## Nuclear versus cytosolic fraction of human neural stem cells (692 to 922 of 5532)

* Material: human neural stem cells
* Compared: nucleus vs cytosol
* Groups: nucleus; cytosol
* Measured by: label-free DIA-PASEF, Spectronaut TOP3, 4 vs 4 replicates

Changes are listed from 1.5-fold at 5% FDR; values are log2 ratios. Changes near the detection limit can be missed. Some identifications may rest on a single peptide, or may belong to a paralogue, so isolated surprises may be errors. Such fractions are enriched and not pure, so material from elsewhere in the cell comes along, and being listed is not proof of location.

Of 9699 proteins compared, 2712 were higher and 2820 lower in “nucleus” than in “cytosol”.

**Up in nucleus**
gene name	accession	description	log2 fold change	same direction in
CDYL	Q9Y232	Chromodomain Y-like protein	+3.0	4/4
H3C1	P68431	Histone H3.1	+3.0	4/4
ARID4A	P29374	AT-rich interactive domain-containing protein 4A	+3.0	4/4
PLXNC1	O60486	Plexin-C1	+3.0	4/4
VAX1	Q5SQQ9	Ventral anterior homeobox 1	+3.0	4/4
KANSL1	Q7Z3B3	KAT8 regulatory NSL complex subunit 1	+3.0	4/4
ZSCAN20	P17040	Zinc finger and SCAN domain-containing protein 20	+3.0	4/4
ORC3	Q9UBD5	Origin recognition complex subunit 3	+3.0	4/4
MAFF	Q9ULX9	Transcription factor MafF	+3.0	4/4
CDC27	P30260	Cell division cycle protein 27 homolog	+3.0	4/4
ORC2	Q13416	Origin recognition complex subunit 2	+3.0	4/4
HEATR1	Q9H583	HEAT repeat-containing protein 1	+3.0	4/4
EPC1	Q9H2F5	Enhancer of polycomb homolog 1	+3.0	4/4
FSAF1	Q8NDD1	40S small subunit processome assembly factor 1	+3.0	4/4
CABIN1	Q9Y6J0	Calcineurin-binding protein cabin-1	+3.0	4/4
SSRP1	Q08945	FACT complex subunit SSRP1	+3.0	4/4
INO80	Q9ULG1	Chromatin-remodeling ATPase INO80	+3.0	4/4
NUP35	Q8NFH5	Nucleoporin NUP35	+3.0	4/4
LEF1	Q9UJU2	Lymphoid enhancer-binding factor 1	+3.0	4/4
ZEB1	P37275	Zinc finger E-box-binding homeobox 1	+3.0	4/4
YTHDC1	Q96MU7	YTH domain-containing protein 1	+3.0	4/4
ZNF24	P17028	Zinc finger protein 24	+3.0	4/4
MECOM	Q03112	Histone-lysine N-methyltransferase MECOM	+3.0	4/4
SARNP	P82979	SAP domain-containing ribonucleoprotein	+3.0	4/4
KHDRBS2	Q5VWX1	KH domain-containing, RNA-binding, signal transduction-associated protein 2	+2.9	4/4
BRD8	Q9H0E9	Bromodomain-containing protein 8	+2.9	4/4
SRBD1	Q8N5C6	S1 RNA-binding domain-containing protein 1	+2.9	4/4
MLLT1	Q03111	Protein ENL	+2.9	4/4
SAFB	Q15424	Scaffold attachment factor B1	+2.9	4/4
ZBTB14	O43829	Zinc finger and BTB domain-containing protein 14	+2.9	4/4
CCNL1	Q9UK58	Cyclin-L1	+2.9	4/4
SUZ12	Q15022	Polycomb protein SUZ12	+2.9	4/4
ZNF787	Q6DD87	Zinc finger protein 787	+2.9	4/4
PNN	Q9H307	Pinin	+2.9	4/4
NTHL1	P78549	Endonuclease III-like protein 1	+2.9	4/4
GLE1	Q53GS7	mRNA export factor GLE1	+2.9	4/4
MTF2	Q9Y483	Metal-response element-binding transcription factor 2	+2.9	4/4
SS18	Q15532	Protein SSXT	+2.9	4/4
PHF2	O75151	Lysine-specific demethylase PHF2	+2.9	4/4
C5orf24	Q7Z6I8	UPF0461 protein C5orf24	+2.9	4/4
SCAF4	O95104	SR-related and CTD-associated factor 4	+2.9	4/4
UTP15	Q8TED0	U3 small nucleolar RNA-associated protein 15 homolog	+2.9	4/4
TADA3	O75528	Transcriptional adapter 3	+2.9	4/4
SUV39H2	Q9H5I1	Histone-lysine N-methyltransferase SUV39H2	+2.9	4/4
BAZ2B	Q9UIF8	Bromodomain adjacent to zinc finger domain protein 2B	+2.9	4/4
CDCA8	Q53HL2	Borealin	+2.9	4/4
MIS18BP1	Q6P0N0	Mis18-binding protein 1	+2.9	4/4
TIAL1	Q01085	Nucleolysin TIAR	+2.9	4/4
HNRNPC	P07910	Heterogeneous nuclear ribonucleoproteins C1/C2	+2.9	4/4
RFX1	P22670	MHC class II regulatory factor RFX1	+2.9	4/4
ADAR	P55265	Double-stranded RNA-specific adenosine deaminase	+2.9	4/4
NR2F1	P10589	COUP transcription factor 1	+2.9	4/4
CXXC4	Q9H2H0	CXXC-type zinc finger protein 4	+2.9	4/4
CENPV	Q7Z7K6	Centromere protein V	+2.9	4/4
ZIC5	Q96T25	Zinc finger protein ZIC 5	+2.9	4/4
PTBP2	Q9UKA9	Polypyrimidine tract-binding protein 2	+2.9	4/4
BIRC5	O15392	Baculoviral IAP repeat-containing protein 5	+2.9	4/4
ZNF691	Q5VV52	Zinc finger protein 691	+2.9	4/4
FRMD4A	Q9P2Q2	FERM domain-containing protein 4A	+2.9	4/4
SPIN4	Q56A73	Spindlin-4	+2.8	4/4
ATF1	P18846	Cyclic AMP-dependent transcription factor ATF-1	+2.8	4/4
CKAP5	Q14008	Cytoskeleton-associated protein 5	+2.8	4/4
ELAVL1	Q15717	ELAV-like protein 1	+2.8	4/4
CGN	Q9P2M7	Cingulin	+2.8	4/4
RYBP	Q8N488	RING1 and YY1-binding protein	+2.8	4/4
VRK3	Q8IV63	Serine/threonine-protein kinase VRK3	+2.8	4/4
MFAP2	P55001	Microfibrillar-associated protein 2	+2.8	4/4
TJP1	Q07157	Tight junction protein 1	+2.8	4/4
PHF1	O43189	PHD finger protein 1	+2.8	4/4
GLI2	P10070	Zinc finger protein GLI2	+2.8	4/4
VPS72	Q15906	Vacuolar protein sorting-associated protein 72 homolog	+2.8	4/4
U2AF2	P26368	Splicing factor U2AF 65 kDa subunit	+2.8	4/4
RNPS1	Q15287	RNA-binding protein with serine-rich domain 1	+2.8	4/4
PWP2	Q15269	Periodic tryptophan protein 2 homolog	+2.8	4/4
ANAPC15	P60006	Anaphase-promoting complex subunit 15	+2.8	4/4
KDM5A	P29375	Lysine-specific demethylase 5A	+2.8	4/4
CENPC	Q03188	Centromere protein C	+2.8	4/4
RING1	Q06587	E3 ubiquitin-protein ligase RING1	+2.8	4/4
PWWP3A	Q2TAK8	PWWP domain-containing DNA repair factor 3A	+2.8	4/4
KDM6A	O15550	Lysine-specific demethylase 6A	+2.8	4/4
HELLS	Q9NRZ9	Lymphoid-specific helicase	+2.8	4/4
NCOA5	Q9HCD5	Nuclear receptor coactivator 5	+2.8	4/4
SNIP1	Q8TAD8	Smad nuclear-interacting protein 1	+2.8	4/4
SPEN	Q96T58	Msx2-interacting protein	+2.8	4/4
SFPQ	P23246	Splicing factor, proline- and glutamine-rich	+2.8	4/4
ZKSCAN1	P17029	Zinc finger protein with KRAB and SCAN domains 1	+2.8	4/4
ZBTB10	Q96DT7	Zinc finger and BTB domain-containing protein 10	+2.7	4/4
KHDRBS1	Q07666	KH domain-containing, RNA-binding, signal transduction-associated protein 1	+2.7	4/4
ZNF217	O75362	Zinc finger protein 217	+2.7	4/4
ZNF146	Q15072	Zinc finger protein OZF	+2.7	4/4
SRSF7	Q16629	Serine/arginine-rich splicing factor 7	+2.7	4/4
CHAF1B	Q13112	Chromatin assembly factor 1 subunit B	+2.7	4/4
KMT2C	Q8NEZ4	Histone-lysine N-methyltransferase 2C	+2.7	4/4
TEAD2	Q15562	Transcriptional enhancer factor TEF-4	+2.7	4/4
RCOR2	Q8IZ40	REST corepressor 2	+2.7	4/4
FUBP3	Q96I24	Far upstream element-binding protein 3	+2.7	4/4
LCOR	Q96JN0	Ligand-dependent corepressor	+2.7	4/4
H4C1	P62805	Histone H4	+2.7	4/4
DDB2	Q92466	DNA damage-binding protein 2	+2.7	4/4
PARP1	P09874	Poly [ADP-ribose] polymerase 1	+2.7	4/4
TMEM201	Q5SNT2	Transmembrane protein 201	+2.7	4/4
UBN2	Q6ZU65	Ubinuclein-2	+2.7	4/4
QSER1	Q2KHR3	Glutamine and serine-rich protein 1	+2.7	4/4
EFHD1	Q9BUP0	EF-hand domain-containing protein D1	+2.7	4/4
NEMP1	O14524	Nuclear envelope integral membrane protein 1	+2.7	4/4
PBX2	P40425	Pre-B-cell leukemia transcription factor 2	+2.7	4/4
KAT6A	Q92794	Histone acetyltransferase KAT6A	+2.7	4/4
ACTR6	Q9GZN1	Actin-related protein 6	+2.7	4/4
BANF1	O75531	Barrier-to-autointegration factor	+2.7	4/4
TTC14	Q96N46	Tetratricopeptide repeat protein 14	+2.7	4/4
PCGF2	P35227	Polycomb group RING finger protein 2	+2.7	4/4
USF1	P22415	Upstream stimulatory factor 1	+2.7	4/4
L3MBTL2	Q969R5	Lethal(3)malignant brain tumor-like protein 2	+2.7	4/4
RNF2	Q99496	E3 ubiquitin-protein ligase RING2	+2.7	4/4
ZEB2	O60315	Zinc finger E-box-binding homeobox 2	+2.7	4/4
SCAF11	Q99590	Protein SCAF11	+2.7	4/4

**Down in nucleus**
gene	accession	protein name	log2 fold change	same direction in
SRI	P30626	Sorcin	-2.1	4/4
NUDC	Q9Y266	Nuclear migration protein nudC	-2.1	4/4
BPNT1	O95861	3'(2'),5'-bisphosphate nucleotidase 1	-2.1	4/4
PPA2	Q9H2U2	Inorganic pyrophosphatase 2, mitochondrial	-2.1	4/4
KNTC1	P50748	Kinetochore-associated protein 1	-2.1	4/4
CDK4	P11802	Cyclin-dependent kinase 4	-2.1	4/4
C12orf57	Q99622	Protein C10	-2.1	4/4
ASPSCR1	Q9BZE9	Tether containing UBX domain for GLUT4	-2.1	4/4
PSMB4	P28070	Proteasome subunit beta type-4	-2.1	4/4
AASS	Q9UDR5	Alpha-aminoadipic semialdehyde synthase, mitochondrial	-2.1	4/4
ATG7	O95352	Ubiquitin-like modifier-activating enzyme ATG7	-2.1	4/4
TFG	Q92734	Protein TFG	-2.1	4/4
GINS3	Q9BRX5	DNA replication complex GINS protein PSF3	-2.1	4/4
GLMN	Q92990	Glomulin	-2.1	4/4
TRAP1	Q12931	Heat shock protein 75 kDa, mitochondrial	-2.1	4/4
IRGQ	Q8WZA9	Immunity-related GTPase family Q protein	-2.1	4/4
PUDP	Q08623	Pseudouridine-5'-phosphatase	-2.1	4/4
PKM	P14618	Pyruvate kinase PKM	-2.1	4/4
UBE2C	O00762	Ubiquitin-conjugating enzyme E2 C	-2.1	4/4
DNAAF5	Q86Y56	Dynein axonemal assembly factor 5	-2.1	4/4
ALDH1B1	P30837	Aldehyde dehydrogenase X, mitochondrial	-2.1	4/4
IVD	P26440	Isovaleryl-CoA dehydrogenase, mitochondrial	-2.1	4/4
FAHD2B	Q6P2I3	Oxaloacetate tautomerase FAHD2B, mitochondrial	-2.1	4/4
RRM2	P31350	Ribonucleoside-diphosphate reductase subunit M2	-2.1	4/4
NUDT5	Q9UKK9	ADP-sugar pyrophosphatase	-2.1	4/4
LDAH	Q9H6V9	Lipid droplet-associated hydrolase	-2.1	4/4
CCDC6	Q16204	Coiled-coil domain-containing protein 6	-2.1	4/4
SNX4	O95219	Sorting nexin-4	-2.1	4/4
PEPD	P12955	Xaa-Pro dipeptidase	-2.1	4/4
NT5C	Q8TCD5	5'(3')-deoxyribonucleotidase, cytosolic type	-2.1	4/4
COPG2	Q9UBF2	Coatomer subunit gamma-2	-2.1	4/4
GAMT	Q14353	Guanidinoacetate N-methyltransferase	-2.1	4/4
IDH2	P48735	Isocitrate dehydrogenase [NADP], mitochondrial	-2.1	4/4
PAFAH1B3	Q15102	Platelet-activating factor acetylhydrolase IB subunit alpha1	-2.1	4/4
SORD	Q00796	Sorbitol dehydrogenase	-2.1	4/4
SYNRG	Q9UMZ2	Synergin gamma	-2.1	4/4
COG6	Q9Y2V7	Conserved oligomeric Golgi complex subunit 6	-2.1	4/4
PSMD7	P51665	26S proteasome non-ATPase regulatory subunit 7	-2.1	4/4
ADRM1	Q16186	Proteasomal ubiquitin receptor ADRM1	-2.1	4/4
PSMD10	O75832	26S proteasome non-ATPase regulatory subunit 10	-2.1	4/4
ACO1	P21399	Cytoplasmic aconitate hydratase	-2.1	4/4
EFL1	Q7Z2Z2	Elongation factor-like GTPase 1	-2.1	4/4
ETFB	P38117	Electron transfer flavoprotein subunit beta	-2.1	4/4
GALT	P07902	Galactose-1-phosphate uridylyltransferase	-2.1	4/4
KIF15	Q9NS87	Kinesin-like protein KIF15	-2.1	4/4
ADSS2	P30520	Adenylosuccinate synthetase isozyme 2	-2.1	4/4
CERT1	Q9Y5P4	Ceramide transfer protein	-2.1	4/4
PFN1	P07737	Profilin-1	-2.1	4/4
ITPK1	Q13572	Inositol-tetrakisphosphate 1-kinase	-2.1	4/4
FASN	P49327	Fatty acid synthase	-2.1	4/4
GOT1	P17174	Aspartate aminotransferase, cytoplasmic	-2.1	4/4
ALDH2	P05091	Aldehyde dehydrogenase, mitochondrial	-2.1	4/4
HMGCS1	Q01581	Hydroxymethylglutaryl-CoA synthase, cytoplasmic	-2.1	4/4
GATM	P50440	Glycine amidinotransferase, mitochondrial	-2.1	4/4
STK39	Q9UEW8	STE20/SPS1-related proline-alanine-rich protein kinase	-2.1	4/4
TYMS	P04818	Thymidylate synthase	-2.1	4/4
MTHFD1	P11586	C-1-tetrahydrofolate synthase, cytoplasmic	-2.1	4/4
ACLY	P53396	ATP-citrate synthase	-2.1	4/4
PAICS	P22234	Bifunctional phosphoribosylaminoimidazole carboxylase/phosphoribosylaminoimidazole succinocarboxamide synthetase	-2.1	4/4
CMPK1	P30085	UMP-CMP kinase	-2.1	4/4
XPO5	Q9HAV4	Exportin-5	-2.1	4/4
PXN	P49023	Paxillin	-2.1	4/4
LCMT1	Q9UIC8	Leucine carboxyl methyltransferase 1	-2.1	4/4
ARMT1	Q9H993	Damage-control phosphatase ARMT1	-2.1	4/4
HMBS	P08397	Porphobilinogen deaminase	-2.1	4/4
PAPSS1	O43252	Bifunctional 3'-phosphoadenosine 5'-phosphosulfate synthase 1	-2.1	4/4
LDHA	P00338	L-lactate dehydrogenase A chain	-2.1	4/4
PRPS2	P11908	Ribose-phosphate pyrophosphokinase 2	-2.1	4/4
PIKFYVE	Q9Y2I7	1-phosphatidylinositol 3-phosphate 5-kinase	-2.1	4/4
NPC2	P61916	NPC intracellular cholesterol transporter 2	-2.1	4/4
PTRHD1	Q6GMV3	Putative peptidyl-tRNA hydrolase PTRHD1	-2.1	4/4
APRT	P07741	Adenine phosphoribosyltransferase	-2.1	4/4
PTPN12	Q05209	Tyrosine-protein phosphatase non-receptor type 12	-2.1	4/4
MSTO1	Q9BUK6	Protein misato homolog 1	-2.1	4/4
METTL1	Q9UBP6	tRNA (guanine-N(7)-)-methyltransferase	-2.1	4/4
PCK2	Q16822	Phosphoenolpyruvate carboxykinase [GTP], mitochondrial	-2.1	4/4
HINT2	Q9BX68	Adenosine 5'-monophosphoramidase HINT2	-2.1	4/4
DCPS	Q96C86	m7GpppX diphosphatase	-2.1	4/4
NME1	P15531	Nucleoside diphosphate kinase A	-2.1	4/4
CASP6	P55212	Caspase-6	-2.1	4/4
COG2	Q14746	Conserved oligomeric Golgi complex subunit 2	-2.1	4/4
UBA6	A0AVT1	Ubiquitin-like modifier-activating enzyme 6	-2.1	4/4
DHTKD1	Q96HY7	2-oxoadipate dehydrogenase complex component E1	-2.1	4/4
NRBP1	Q9UHY1	Nuclear receptor-binding protein	-2.1	4/4
GANAB	Q14697	Neutral alpha-glucosidase AB	-2.1	4/4
PFN2	P35080	Profilin-2	-2.1	4/4
BRAF	P15056	Serine/threonine-protein kinase B-raf	-2.1	4/4
VCPIP1	Q96JH7	Deubiquitinating protein VCPIP1	-2.1	4/4
RIDA	P52758	2-iminobutanoate/2-iminopropanoate deaminase	-2.1	4/4
FKBP4	Q02790	Peptidyl-prolyl cis-trans isomerase FKBP4	-2.1	4/4
ACAP2	Q15057	Arf-GAP with coiled-coil, ANK repeat and PH domain-containing protein 2	-2.1	4/4
ATIC	P31939	Bifunctional purine biosynthesis protein ATIC	-2.1	4/4
UBE2R2	Q712K3	Ubiquitin-conjugating enzyme E2 R2	-2.1	4/4
PCYT2	Q99447	Ethanolamine-phosphate cytidylyltransferase	-2.1	4/4
CAND2	O75155	Cullin-associated NEDD8-dissociated protein 2	-2.1	4/4
TACC3	Q9Y6A5	Transforming acidic coiled-coil-containing protein 3	-2.0	4/4
PSMC5	P62195	26S proteasome regulatory subunit 8	-2.0	4/4
MINPP1	Q9UNW1	Multiple inositol polyphosphate phosphatase 1	-2.0	4/4
TTC27	Q6P3X3	Tetratricopeptide repeat protein 27	-2.0	4/4
G6PD	P11413	Glucose-6-phosphate 1-dehydrogenase	-2.0	4/4
ZFAND1	Q8TCF1	AN1-type zinc finger protein 1	-2.0	4/4
PFDN1	O60925	Prefoldin subunit 1	-2.0	4/4
THADA	Q6YHU6	tRNA (32-2'-O)-methyltransferase regulator THADA	-2.0	4/4
UBE2O	Q9C0C9	(E3-independent) E2 ubiquitin-conjugating enzyme	-2.0	4/4
SIRT1	Q96EB6	NAD-dependent protein deacetylase sirtuin-1	-2.0	4/4
SCP2	P22307	Sterol carrier protein 2	-2.0	4/4
PAK2	Q13177	Serine/threonine-protein kinase PAK 2	-2.0	4/4
MCMBP	Q9BTE3	Mini-chromosome maintenance complex-binding protein	-2.0	4/4
PPM1F	P49593	Protein phosphatase 1F	-2.0	4/4
IARS2	Q9NSE4	Isoleucine--tRNA ligase, mitochondrial	-2.0	4/4
UBE3A	Q05086	Ubiquitin-protein ligase E3A	-2.0	4/4
EDC4	Q6P2E9	Enhancer of mRNA-decapping protein 4	-2.0	4/4
IVNS1ABP	Q9Y6Y0	Influenza virus NS1A-binding protein	-2.0	4/4
PLCG1	P19174	1-phosphatidylinositol 4,5-bisphosphate phosphodiesterase gamma-1	-2.0	4/4
NUDT9	Q9BW91	ADP-ribose pyrophosphatase, mitochondrial	-2.0	4/4